PA4842 – DUF2333 family protein, Pseudomonas aeruginosa

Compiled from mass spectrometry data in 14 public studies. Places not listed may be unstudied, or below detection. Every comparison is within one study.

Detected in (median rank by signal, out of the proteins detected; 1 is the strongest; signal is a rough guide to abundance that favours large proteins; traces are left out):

  cultured cells (Pseudomonas aeruginosa with Pseudomonas phage WCHPA-P1) [#180 of 3400 (1 study)]
  cultured cells [#310 of 2800 (10 studies, middle half 210 to 510)]
  cultured cells (Pseudomonas aeruginosa with Pseudomonas phage phiKZ) [#610 of 3000 (2 studies, 600 to 610)]
  intracellular in epithelial cells (Pseudomonas aeruginosa with Homo sapiens) [#940 of 4200 (1 study)]

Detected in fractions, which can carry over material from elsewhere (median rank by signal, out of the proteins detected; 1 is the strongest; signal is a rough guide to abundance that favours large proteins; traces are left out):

  cultured cells, extracellular vesicles [#230 of 1200 (1 study)]

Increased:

  carbenicillin (4 h) vs untreated 4 h control — Pseudomonas aeruginosa clinical isolate LESB58 grown in cation-adjusted Mueller-Hinton broth — 2.6-fold (n=4)

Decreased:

  oxaborole-resistant mutant 5 vs wild type — Pseudomonas aeruginosa cultured in LB medium to early stationary phase — 1.5-fold (n=4)
  oxaborole-resistant mutant 10 vs wild type — Pseudomonas aeruginosa cultured in LB medium to early stationary phase — 1.5-fold (n=4)
  oxaborole-resistant mutant 11 vs wild type — Pseudomonas aeruginosa cultured in LB medium to early stationary phase — 1.8-fold (n=4)

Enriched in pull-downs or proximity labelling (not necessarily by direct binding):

  heme probe IW02 vs DMSO — probe-labelled, biotin-enriched proteins from Pseudomonas aeruginosa PAO1 cells — 2.7-fold (n=4)